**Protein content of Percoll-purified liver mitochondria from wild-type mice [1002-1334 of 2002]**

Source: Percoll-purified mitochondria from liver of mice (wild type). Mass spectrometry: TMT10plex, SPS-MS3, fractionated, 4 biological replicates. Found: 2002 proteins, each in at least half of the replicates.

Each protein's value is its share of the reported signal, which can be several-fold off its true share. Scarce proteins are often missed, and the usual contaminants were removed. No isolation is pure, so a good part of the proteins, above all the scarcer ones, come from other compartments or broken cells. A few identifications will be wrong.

| gene name | protein id | protein name | share (ppm) |
| --- | --- | --- | --- |
| Rplp2 | P99027 | Large ribosomal subunit protein P2 | 110 |
| Hpx | Q91X72 | Hemopexin | 110 |
| Flnb | Q80X90 | Filamin-B | 110 |
| Prrc2c | Q3TLH4 | Protein PRRC2C | 110 |
| Coro1a | O89053 | Coronin-1A | 110 |
| Snap29 | Q9ERB0 | Synaptosomal-associated protein 29 | 110 |
| Ndufa9 | Q9DC69 | NADH dehydrogenase [ubiquinone] 1 alpha subcomplex subunit 9, mitochondrial | 110 |
| Ddx28 | Q9CWT6 | Probable ATP-dependent RNA helicase DDX28 | 110 |
| Lgals3bp | Q07797 | Galectin-3-binding protein | 110 |
| Pex6 | Q99LC9 | Peroxisomal ATPase PEX6 | 110 |
| Oxa1l | Q8BGA9 | Mitochondrial inner membrane protein OXA1L | 110 |
| Cyp3a11/Cyp3a16 | Q64459 | Cytochrome P450 3A11 | 110 |
| Hrg | Q9ESB3 | Histidine-rich glycoprotein | 110 |
| Hspg2 | Q05793 | Basement membrane-specific heparan sulfate proteoglycan core protein | 110 |
| Msra | Q9D6Y7 | Mitochondrial peptide methionine sulfoxide reductase | 110 |
| Ppox | P51175 | Protoporphyrinogen oxidase | 110 |
| Svil | Q8K4L3 | Supervillin | 110 |
| Coasy | Q9DBL7 | Bifunctional coenzyme A synthase | 110 |
| Tkfc | Q8VC30 | Triokinase/FMN cyclase | 110 |
| Emc8 | O70378 | ER membrane protein complex subunit 8 | 110 |
| Col14a1 | Q80X19 | Collagen alpha-1(XIV) chain | 110 |
| Lipa | Q9Z0M5 | Lysosomal acid lipase/cholesteryl ester hydrolase | 110 |
| Glg1 | Q61543 | Golgi apparatus protein 1 | 110 |
| Dstn | Q9R0P5 | Destrin | 110 |
| Itih2 | Q61703 | Inter-alpha-trypsin inhibitor heavy chain H2 | 110 |
| Pah | P16331 | Phenylalanine-4-hydroxylase | 110 |
| Lrg1 | Q91XL1 | Leucine-rich HEV glycoprotein | 110 |
| Hexa | P29416 | Beta-hexosaminidase subunit alpha | 110 |
| Cryz | P47199 | Quinone oxidoreductase | 110 |
| Palld | Q9ET54 | Palladin | 110 |
| Fbp1 | Q9QXD6 | Fructose-1,6-bisphosphatase 1 | 110 |
| Ndufaf1 | Q9CWX2 | Complex I intermediate-associated protein 30, mitochondrial | 110 |
| Rpusd3 | Q14AI6 | Mitochondrial mRNA pseudouridine synthase Rpusd3 | 110 |
| Gns | Q8BFR4 | N-acetylglucosamine-6-sulfatase | 110 |
| Hnrnpa0 | Q9CX86 | Heterogeneous nuclear ribonucleoprotein A0 | 110 |
| Nono | Q99K48 | Non-POU domain-containing octamer-binding protein | 110 |
| Emilin1 | Q99K41 | EMILIN-1 | 110 |
| Tamm41 | Q3TUH1 | Phosphatidate cytidylyltransferase, mitochondrial | 110 |
| Cpq | Q9WVJ3 | Carboxypeptidase Q | 100 |
| Eif5 | P59325 | Eukaryotic translation initiation factor 5 | 100 |
| Ptms | Q9D0J8 | Parathymosin | 100 |
| Mmaa | Q8C7H1 | Methylmalonic aciduria type A homolog, mitochondrial | 100 |
| Sco2 | Q8VCL2 | Protein SCO2 homolog, mitochondrial | 100 |
| Chchd7 | Q8K2Q5 | Coiled-coil-helix-coiled-coil-helix domain-containing protein 7 | 100 |
| Golm1 | Q91XA2 | Golgi membrane protein 1 | 100 |
| Calm3/Calm2/Calm1 | P0DP28 | Calmodulin-3 | 100 |
| Fam162a | Q9D6U8 | Protein FAM162A | 100 |
| Aldh1l1 | Q8R0Y6 | Cytosolic 10-formyltetrahydrofolate dehydrogenase | 100 |
| Gk | Q64516 | Glycerol kinase | 100 |
| Amfr | Q9R049 | E3 ubiquitin-protein ligase AMFR | 100 |
| Rbm3 | O89086 | RNA-binding protein 3 | 100 |
| Gstm1 | P10649 | Glutathione S-transferase Mu 1 | 100 |
| Mrps21 | P58059 | Small ribosomal subunit protein bS21m | 100 |
| Mbl2 | P41317 | Mannose-binding protein C | 100 |
| Sec22b | O08547 | Vesicle-trafficking protein SEC22b | 100 |
| Tpm1 | G5E8R2 | Tropomyosin alpha-1 chain | 100 |
| Mrps18a | Q99N85 | Large ribosomal subunit protein mL66 | 100 |
| Timm29 | Q8BGX2 | Mitochondrial import inner membrane translocase subunit Tim29 | 100 |
| Pdcd6ip | Q9WU78 | Programmed cell death 6-interacting protein | 100 |
| Fetub | Q9QXC1 | Fetuin-B | 100 |
| Apoc1 | P34928 | Apolipoprotein C-I | 100 |
| Rcn2 | Q8BP92 | Reticulocalbin-2 | 100 |
| Epb41 | P48193 | Protein 4.1 | 100 |
| Pex5 | O09012 | Peroxisomal targeting signal 1 receptor | 100 |
| Dhx30 | Q99PU8 | ATP-dependent RNA helicase DHX30 | 100 |
| Lcp1 | Q61233 | Plastin-2 | 100 |
| Timmdc1 | Q8BUY5 | Complex I assembly factor TIMMDC1, mitochondrial | 100 |
| Vdac3 | Q60931 | Non-selective voltage-gated ion channel VDAC3 | 100 |
| Mcat | Q8R3F5 | Malonyl-CoA-acyl carrier protein transacylase, mitochondrial | 100 |
| Cct8 | P42932 | T-complex protein 1 subunit theta | 100 |
| Them4 | Q3UUI3 | Acyl-coenzyme A thioesterase THEM4 | 100 |
| Gch1 | Q05915 | GTP cyclohydrolase 1 | 100 |
| Arpc5 | Q9CPW4 | Actin-related protein 2/3 complex subunit 5 | 99 |
| Eif2s3x/Eif2s3y | Q9Z0N1 | Eukaryotic translation initiation factor 2 subunit 3, X-linked | 98 |
| Ctsh | P49935 | Pro-cathepsin H | 98 |
| Cbs | Q91WT9 | Cystathionine beta-synthase | 98 |
| Myl3 | P09542 | Myosin light chain 3 | 98 |
| Apoc4 | Q61268 | Apolipoprotein C-IV | 98 |
| Ndufaf7 | Q9CWG8 | Protein arginine methyltransferase NDUFAF7, mitochondrial | 98 |
| Tmx1 | Q8VBT0 | Thioredoxin-related transmembrane protein 1 | 98 |
| Huwe1 | Q7TMY8 | E3 ubiquitin-protein ligase HUWE1 | 98 |
| Cct7 | P80313 | T-complex protein 1 subunit eta | 97 |
| Entpd5 | Q9WUZ9 | Ectonucleoside triphosphate diphosphohydrolase 5 | 97 |
| Mrpl49 | Q9CQ40 | Large ribosomal subunit protein mL49 | 97 |
| Naxe | Q8K4Z3 | NAD(P)H-hydrate epimerase | 97 |
| Trim28 | Q62318 | Transcription intermediary factor 1-beta | 97 |
| Atpsckmt | Q9D1Z3 | ATP synthase subunit C lysine N-methyltransferase | 97 |
| Atp6v1d | P57746 | V-type proton ATPase subunit D | 96 |
| Sfxn2 | Q925N2 | Sideroflexin-2 | 96 |
| Lrrc47 | Q505F5 | Leucine-rich repeat-containing protein 47 | 96 |
| Elac2 | Q80Y81 | Zinc phosphodiesterase ELAC protein 2 | 96 |
| Cltc | Q68FD5 | Clathrin heavy chain 1 | 96 |
| Mfn1 | Q811U4 | Mitofusin-1 | 95 |
| Csde1 | Q91W50 | Cold shock domain-containing protein E1 | 95 |
| Mtarc1 | Q9CW42 | Mitochondrial amidoxime-reducing component 1 | 95 |
| Rbp4 | Q00724 | Retinol-binding protein 4 | 95 |
| Ndufs7 | Q9DC70 | NADH dehydrogenase [ubiquinone] iron-sulfur protein 7, mitochondrial | 95 |
| Sorbs1 | Q62417 | Sorbin and SH3 domain-containing protein 1 | 94 |
| Bola2 | Q8BGS2 | BolA-like protein 2 | 94 |
| Arpc3 | Q9JM76 | Actin-related protein 2/3 complex subunit 3 | 94 |
| Prdx6 | O08709 | Peroxiredoxin-6 | 94 |
| Cnn3 | Q9DAW9 | Calponin-3 | 94 |
| Tomm22 | Q9CPQ3 | Mitochondrial import receptor subunit TOM22 homolog | 94 |
| Ces2a | Q8QZR3 | Pyrethroid hydrolase Ces2a | 93 |
| Lyrm2 | Q8R033 | LYR motif-containing protein 2 | 93 |
| Cox11 | Q6P8I6 | Cytochrome c oxidase assembly protein COX11, mitochondrial | 93 |
| Haao | Q78JT3 | 3-hydroxyanthranilate 3,4-dioxygenase | 93 |
| Mrpl37 | Q921S7 | Large ribosomal subunit protein mL37 | 93 |
| Kars1 | Q99MN1 | Lysine--tRNA ligase | 93 |
| Psmd9 | Q9CR00 | 26S proteasome non-ATPase regulatory subunit 9 | 93 |
| Prdx2 | Q61171 | Peroxiredoxin-2 | 93 |
| Rgn | Q64374 | Regucalcin | 93 |
| C2cd2 | E9Q3C1 | C2 domain-containing protein 2 | 93 |
| Rpl18a | P62717 | Large ribosomal subunit protein eL20 | 92 |
| Vcam1 | P29533 | Vascular cell adhesion protein 1 | 92 |
| Hpd | P49429 | 4-hydroxyphenylpyruvate dioxygenase | 91 |
| Ngp | O08692 | Neutrophilic granule protein | 91 |
| Eif5a/Eif5a2 | P63242 | Eukaryotic translation initiation factor 5A-1 | 90 |
| Pdap1 | Q3UHX2 | 28 kDa heat- and acid-stable phosphoprotein | 90 |
| Shtn1 | Q8K2Q9 | Shootin-1 | 90 |
| Clmn | Q8C5W0 | Calmin | 90 |
| Selenbp2/Selenbp1 | Q63836 | Selenium-binding protein 2 | 89 |
| Rcn1 | Q05186 | Reticulocalbin-1 | 89 |
| Tuba1b/Tuba1c/Tuba1a/… | P05213 | Tubulin alpha-1B chain | 89 |
| Pcbd2 | Q9CZL5 | Pterin-4-alpha-carbinolamine dehydratase 2 | 89 |
| Pck2 | Q8BH04 | Phosphoenolpyruvate carboxykinase [GTP], mitochondrial | 89 |
| Sephs2 | P97364 | Selenide, water dikinase 2 | 88 |
| Actn1 | Q7TPR4 | Alpha-actinin-1 | 88 |
| Mrpl4 | Q9DCU6 | Large ribosomal subunit protein uL4m | 88 |
| Eps8l2 | Q99K30 | Epidermal growth factor receptor kinase substrate 8-like protein 2 | 88 |
| Pde4dip | Q80YT7 | Myomegalin | 88 |
| Pfdn1 | Q9CWM4 | Prefoldin subunit 1 | 88 |
| Ogdhl | B2RXT3 | 2-oxoglutarate dehydrogenase-like, mitochondrial | 88 |
| Sod3 | O09164 | Extracellular superoxide dismutase [Cu-Zn] | 87 |
| Wnk1 | P83741 | Serine/threonine-protein kinase WNK1 | 87 |
| Cdk5rap1 | Q8BTW8 | Mitochondrial tRNA methylthiotransferase CDK5RAP1 | 87 |
| Ces2g | E9PV38 | Carboxylic ester hydrolase | 87 |
| Idh3g | P70404 | Isocitrate dehydrogenase [NAD] subunit gamma 1, mitochondrial | 87 |
| Ugt2b34 | Q8K154 | UDP-glucuronosyltransferase | 87 |
| Hsd3b3/Hsd3b2/Hsd3b6 | P26150 | 3 beta-hydroxysteroid dehydrogenase/Delta 5-->4-isomerase type 3 | 87 |
| Lamtor2 | Q9JHS3 | Ragulator complex protein LAMTOR2 | 86 |
| Mrpl3 | Q99N95 | Large ribosomal subunit protein uL3m | 86 |
| Pkp2 | Q9CQ73 | Plakophilin-2 | 86 |
| Dtymk | P97930 | Thymidylate kinase | 86 |
| Aldh18a1 | Q9Z110 | Delta-1-pyrroline-5-carboxylate synthase | 86 |
| Hspb1 | P14602 | Heat shock protein beta-1 | 86 |
| Rab7a | P51150 | Ras-related protein Rab-7a | 86 |
| Afdn | Q9QZQ1 | Afadin | 86 |
| Ctsb | P10605 | Cathepsin B | 86 |
| Cyb5r3 | Q9DCN2 | NADH-cytochrome b5 reductase 3 | 85 |
| Wasl | Q91YD9 | Actin nucleation-promoting factor WASL | 85 |
| Stmn1/Stmn2 | P54227 | Stathmin | 85 |
| Rps20 | P60867 | Small ribosomal subunit protein uS10 | 85 |
| Acsl4 | Q9QUJ7 | Long-chain-fatty-acid--CoA ligase 4 | 85 |
| Bcap31 | Q61335 | B-cell receptor-associated protein 31 | 85 |
| Ddrgk1 | Q80WW9 | DDRGK domain-containing protein 1 | 85 |
| Mrm2 | Q9CPY0 | rRNA methyltransferase 2, mitochondrial | 85 |
| Mrpl22 | Q8BU88 | Large ribosomal subunit protein uL22m | 85 |
| Washc2 | Q6PGL7 | WASH complex subunit 2 | 84 |
| Ces2e | Q8BK48 | Pyrethroid hydrolase Ces2e | 84 |
| Anxa5 | P48036 | Annexin A5 | 84 |
| Psmc1 | P62192 | 26S proteasome regulatory subunit 4 | 84 |
| Akr1c13 | Q8VC28 | Aldo-keto reductase family 1 member C13 | 84 |
| Anxa2 | P07356 | Annexin A2 | 84 |
| Spart | Q8R1X6 | Spartin | 83 |
| Abcb7 | Q61102 | Iron-sulfur clusters transporter ABCB7, mitochondrial | 83 |
| Epx | P49290 | Eosinophil peroxidase | 82 |
| Cul3 | Q9JLV5 | Cullin-3 | 82 |
| Ppm1g | Q61074 | Protein phosphatase 1G | 82 |
| Sh3bgrl3 | Q91VW3 | SH3 domain-binding glutamic acid-rich-like protein 3 | 82 |
| Hnrnpd | Q60668 | Heterogeneous nuclear ribonucleoprotein D0 | 81 |
| Eif1ax/Eif1a | Q8BMJ3 | Eukaryotic translation initiation factor 1A, X-chromosomal | 81 |
| Csrp1 | P97315 | Cysteine and glycine-rich protein 1 | 81 |
| Nln | Q91YP2 | Neurolysin, mitochondrial | 81 |
| Kif13b | E9Q4K7 | Kinesin family member 13B | 81 |
| Abcb8 | Q9CXJ4 | Mitochondrial potassium channel ATP-binding subunit | 80 |
| Fabp4 | P04117 | Fatty acid-binding protein, adipocyte | 80 |
| Sdf2l1 | Q9ESP1 | Stromal cell-derived factor 2-like protein 1 | 80 |
| F2 | P19221 | Prothrombin | 80 |
| Rars2 | Q3U186 | Probable arginine--tRNA ligase, mitochondrial | 80 |
| Mcur1 | Q9CXD6 | Mitochondrial calcium uniporter regulator 1 | 80 |
| Mtres1 | Q9CQF4 | Mitochondrial transcription rescue factor 1 | 79 |
| Mrm3 | Q5ND52 | rRNA methyltransferase 3, mitochondrial | 79 |
| Eprs1 | Q8CGC7 | Bifunctional glutamate/proline--tRNA ligase | 79 |
| Napg | Q9CWZ7 | Gamma-soluble NSF attachment protein | 79 |
| Mtfp1 | Q9CRB8 | Mitochondrial fission process protein 1 | 78 |
| Ndufb6 | Q3UIU2 | NADH dehydrogenase [ubiquinone] 1 beta subcomplex subunit 6 | 78 |
| Pcdh1 | E0CXD4 | Protocadherin 1 | 78 |
| Preb | Q9WUQ2 | Guanine nucleotide-exchange factor SEC12 | 78 |
| Fam185a | Q7TPD2 | Protein FAM185A | 78 |
| Plxnb2 | B2RXS4 | Plexin-B2 | 78 |
| Oxsm | Q9D404 | 3-oxoacyl-[acyl-carrier-protein] synthase, mitochondrial | 78 |
| Capzb | P47757 | F-actin-capping protein subunit beta | 78 |
| Slk | O54988 | STE20-like serine/threonine-protein kinase | 77 |
| Coa5 | Q99M07 | Cytochrome c oxidase assembly factor 5 | 77 |
| Plekha6 | Q7TQG1 | Pleckstrin homology domain-containing family A member 6 | 77 |
| Tmem141 | A2AJB2 | Transmembrane protein 141 | 77 |
| Ddx19a | Q61655 | ATP-dependent RNA helicase DDX19A | 77 |
| Ca5a | P23589 | Carbonic anhydrase 5A, mitochondrial | 77 |
| Emc2 | Q9CRD2 | ER membrane protein complex subunit 2 | 77 |
| Chchd5 | Q9CQP3 | Coiled-coil-helix-coiled-coil-helix domain-containing protein 5 | 77 |
| Scfd1 | Q8BRF7 | Sec1 family domain-containing protein 1 | 77 |
| Kif5b | Q61768 | Kinesin-1 heavy chain | 76 |
| Smim26 | Q3V460 | Gene model 561, (NCBI) | 76 |
| Cyp4a14 | O35728 | Cytochrome P450 4A14 | 76 |
| Rarres2 | Q9DD06 | Retinoic acid receptor responder protein 2 | 76 |
| Tln2 | Q71LX4 | Talin-2 | 75 |
| Cirbp | P60824 | Cold-inducible RNA-binding protein | 75 |
| Pf4 | Q9Z126 | Platelet factor 4 | 75 |
| Timm13 | P62075 | Mitochondrial import inner membrane translocase subunit Tim13 | 75 |
| Lypla1 | P97823 | Acyl-protein thioesterase 1 | 75 |
| Hk2 | O08528 | Hexokinase-2 | 75 |
| Phactr4 | Q501J7 | Phosphatase and actin regulator 4 | 75 |
| Taldo1 | Q93092 | Transaldolase | 75 |
| Rbmxl1/Rbmx | Q91VM5 | RNA binding motif protein, X-linked-like-1 | 75 |
| Rab5c | P35278 | Ras-related protein Rab-5C | 75 |
| Nsfl1c | Q9CZ44 | NSFL1 cofactor p47 | 74 |
| Sfxn3 | Q91V61 | Sideroflexin-3 | 74 |
| Dnajc8 | Q6NZB0 | DnaJ homolog subfamily C member 8 | 74 |
| Vma12 | Q5SYH2 | Vacuolar ATPase assembly protein VMA12 | 74 |
| Mpp1 | P70290 | 55 kDa erythrocyte membrane protein | 74 |
| Slc30a9 | Q5IRJ6 | Proton-coupled zinc antiporter SLC30A9, mitochondrial | 74 |
| Zyx | Q62523 | Zyxin | 74 |
| Anxa1 | P10107 | Annexin A1 | 73 |
| Triobp | Q99KW3 | TRIO and F-actin-binding protein | 73 |
| Lrrc40 | Q9CRC8 | Leucine-rich repeat-containing protein 40 | 73 |
| Lars2 | Q8VDC0 | Probable leucine--tRNA ligase, mitochondrial | 73 |
| Mpeg1 | A1L314 | Macrophage-expressed gene 1 protein | 72 |
| Il16 | O54824 | Pro-interleukin-16 | 72 |
| Spg7 | Q3ULF4 | Mitochondrial inner membrane m-AAA protease component paraplegin | 72 |
| Ptrh2 | Q8R2Y8 | Peptidyl-tRNA hydrolase 2, mitochondrial | 72 |
| Shc1 | P98083 | SHC-transforming protein 1 | 72 |
| Tmco1 | Q921L3 | Calcium load-activated calcium channel | 71 |
| Cisd2 | Q9CQB5 | CDGSH iron-sulfur domain-containing protein 2 | 71 |
| Nme1 | P15532 | Nucleoside diphosphate kinase A | 71 |
| Glrx2 | Q923X4 | Glutaredoxin-2, mitochondrial | 71 |
| Cdkn2c | Q60772 | Cyclin-dependent kinase 4 inhibitor C | 71 |
| Acat2 | Q8CAY6 | Acetyl-CoA acetyltransferase, cytosolic | 71 |
| Taok3 | Q8BYC6 | Serine/threonine-protein kinase TAO3 | 71 |
| Edf1 | Q9JMG1 | Endothelial differentiation-related factor 1 | 71 |
| Brk1 | Q91VR8 | Protein BRICK1 | 71 |
| Mtfr1 | Q99MB2 | Mitochondrial fission regulator 1 | 70 |
| Sord | Q64442 | Sorbitol dehydrogenase | 70 |
| Nipsnap3b | Q9CQE1 | Protein NipSnap homolog 3B | 70 |
| Rpn2 | Q9DBG6 | Dolichyl-diphosphooligosaccharide--protein glycosyltransferase subunit 2 | 70 |
| Mcu | Q3UMR5 | Calcium uniporter protein, mitochondrial | 70 |
| Atp5mg | Q9CPQ8 | ATP synthase F(0) complex subunit g, mitochondrial | 70 |
| Ndufaf8 | A2AMZ4 | NADH dehydrogenase [ubiquinone] 1 alpha subcomplex assembly factor 8 | 70 |
| Rtcb | Q99LF4 | RNA-splicing ligase RtcB homolog | 70 |
| Snx6 | Q6P8X1 | Sorting nexin-6 | 70 |
| Ppm1k | Q8BXN7 | Protein phosphatase Mn(2+)-dependent 1K | 70 |
| Lamb1 | P02469 | Laminin subunit beta-1 | 69 |
| Armcx2 | Q6A058 | Armadillo repeat-containing X-linked protein 2 | 69 |
| Hmox2 | O70252 | Heme oxygenase 2 | 69 |
| Bnip3l | Q9Z2F7 | BCL2/adenovirus E1B 19 kDa protein-interacting protein 3-like | 69 |
| Sh3glb1 | Q9JK48 | Endophilin-B1 | 69 |
| Trim14 | Q8BVW3 | Tripartite motif-containing protein 14 | 69 |
| Ube2n | P61089 | Ubiquitin-conjugating enzyme E2 N | 69 |
| Psap | Q61207 | Prosaposin | 69 |
| Ywhag | P61982 | 14-3-3 protein gamma | 68 |
| Tfg | Q9Z1A1 | TFG protein | 68 |
| Itsn2 | Q9Z0R6 | Intersectin-2 | 68 |
| Slc25a23 | Q6GQS1 | Mitochondrial adenyl nucleotide antiporter SLC25A23 | 68 |
| Gcat | O88986 | 2-amino-3-ketobutyrate coenzyme A ligase, mitochondrial | 68 |
| Ldha | P06151 | L-lactate dehydrogenase A chain | 68 |
| Crot | Q9DC50 | Peroxisomal carnitine O-octanoyltransferase | 68 |
| Neu1 | O35657 | Sialidase-1 | 67 |
| Arvcf | P98203 | Splicing regulator ARVCF | 67 |
| Cideb | O70303 | Lipid transferase CIDEB | 67 |
| Emd | O08579 | Emerin | 67 |
| Psma5 | Q9Z2U1 | Proteasome subunit alpha type-5 | 67 |
| Ttpa | Q8BWP5 | Alpha-tocopherol transfer protein | 67 |
| Rai14 | Q9EP71 | Ankycorbin | 67 |
| Snx1 | Q9WV80 | Sorting nexin-1 | 66 |
| Rps2 | P25444 | Small ribosomal subunit protein uS5 | 66 |
| Capza2 | P47754 | F-actin-capping protein subunit alpha-2 | 66 |
| Hnrnpl | Q8R081 | Heterogeneous nuclear ribonucleoprotein L | 66 |
| Slc27a4 | Q91VE0 | Long-chain fatty acid transport protein 4 | 65 |
| Usp30 | Q3UN04 | Ubiquitin carboxyl-terminal hydrolase 30 | 65 |
| Agk | Q9ESW4 | Acylglycerol kinase, mitochondrial | 65 |
| Twnk | Q8CIW5 | Twinkle mtDNA helicase | 65 |
| Mtch2 | Q791V5 | Mitochondrial carrier homolog 2 | 65 |
| Chchd10 | Q7TNL9 | Coiled-coil-helix-coiled-coil-helix domain containing 10 | 65 |
| Fcer1g | P20491 | High affinity immunoglobulin epsilon receptor subunit gamma | 65 |
| Rps8 | P62242 | Small ribosomal subunit protein eS8 | 65 |
| Mydgf | Q9CPT4 | Myeloid-derived growth factor | 65 |
| Hnrnpa3 | Q8BG05 | Heterogeneous nuclear ribonucleoprotein A3 | 65 |
| Kpnb1 | P70168 | Importin subunit beta-1 | 64 |
| Mogs | Q80UM7 | Mannosyl-oligosaccharide glucosidase | 64 |
| Tars1 | Q9D0R2 | Threonine--tRNA ligase 1, cytoplasmic | 64 |
| Thrap3 | Q569Z6 | Thyroid hormone receptor-associated protein 3 | 64 |
| Blvrb | Q923D2 | Flavin reductase (NADPH) | 64 |
| Mrpl23 | O35972 | Large ribosomal subunit protein uL23m | 64 |
| Lyrm9 | Q3UN90 | LYR motif-containing protein 9 | 64 |
| Pfdn4 | E9Q6U4 | Prefoldin subunit 4 | 64 |
| Myo6 | Q64331 | Unconventional myosin-VI | 64 |
| Rcn3 | Q8BH97 | Reticulocalbin-3 | 63 |
| Rps9 | Q6ZWN5 | Small ribosomal subunit protein uS4 | 63 |
| Gcc2 | Q8CHG3 | GRIP and coiled-coil domain-containing protein 2 | 63 |
| Dlg1 | Q811D0 | Disks large homolog 1 | 63 |
| Mvp | Q9EQK5 | Major vault protein | 63 |
| Myh11 | O08638 | Myosin-11 | 63 |
| Arcn1 | Q5XJY5 | Coatomer subunit delta | 62 |
| Lect2 | O88803 | Leukocyte cell-derived chemotaxin-2 | 62 |
| Slc27a5 | Q4LDG0 | Long-chain fatty acid transport protein 5 | 62 |
| Dhrs7b | Q99J47 | Dehydrogenase/reductase SDR family member 7B | 62 |
| Krt20 | Q9D312 | Keratin, type I cytoskeletal 20 | 62 |
| Clip1 | Q922J3 | CAP-Gly domain-containing linker protein 1 | 62 |
| Luc7l2/Luc7l | Q7TNC4 | Putative RNA-binding protein Luc7-like 2 | 62 |
| Hspa1a/Hspa1b/Hspa1l | Q61696 | Heat shock 70 kDa protein 1A | 62 |
| Pdk2 | Q9JK42 | [Pyruvate dehydrogenase (acetyl-transferring)] kinase isozyme 2, mitochondrial | 62 |
| Snx12 | Q6ZWQ5 | Sorting nexin 12 | 61 |
| Pdlim1 | O70400 | PDZ and LIM domain protein 1 | 61 |
| Hsd17b12 | O70503 | Very-long-chain 3-oxoacyl-CoA reductase | 61 |
| Rasip1 | Q3U0S6 | Ras-interacting protein 1 | 61 |
| Sdhaf3 | Q8BQU3 | Succinate dehydrogenase assembly factor 3, mitochondrial | 61 |
| Pcbp1 | P60335 | Poly(rC)-binding protein 1 | 61 |
| Pex19 | Q8VCI5 | Peroxisomal biogenesis factor 19 | 60 |
| Dars1 | Q922B2 | Aspartate--tRNA ligase, cytoplasmic | 60 |
| Mtus1 | Q5HZI1 | Microtubule-associated tumor suppressor 1 homolog | 60 |
| H1-0 | P10922 | Histone H1.0 | 60 |
| Nudc | O35685 | Nuclear migration protein nudC | 60 |
| A0A087WQH8 | A0A087WQH8 |  | 60 |
| Acp5 | Q05117 | Tartrate-resistant acid phosphatase type 5 | 60 |
| Fgfr1op2 | Q9CRA9 | FGFR1 oncogene partner 2 homolog | 59 |
| Atp5mc1/Atp5mc3/Atp5mc2 | Q9CR84 | ATP synthase F(0) complex subunit C1, mitochondrial | 59 |
| Tcirg1 | Q9JHF5 | V-type proton ATPase subunit a | 59 |
| Mrpl16 | Q99N93 | Large ribosomal subunit protein uL16m | 59 |
| Ufl1 | Q8CCJ3 | E3 UFM1-protein ligase 1 | 59 |
| St13 | Q99L47 | Hsc70-interacting protein | 59 |
| Htra2 | Q9JIY5 | Serine protease HTRA2, mitochondrial | 59 |
| Cyp2f2 | P33267 | Cytochrome P450 2F2 | 59 |
| Gmpr2 | Q99L27 | GMP reductase 2 | 59 |